# Mus musculus Kelch domain-containing protein 8B (Klhdc8b)

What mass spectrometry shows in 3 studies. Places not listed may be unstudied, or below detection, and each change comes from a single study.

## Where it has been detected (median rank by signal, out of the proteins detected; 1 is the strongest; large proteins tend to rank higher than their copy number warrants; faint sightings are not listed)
lens fiber cells	rank 1100 of 2400 (1 study)
retina	rank 3500 of 5800 (1 study)
primary neurons	rank 5500 of 9200 (1 study)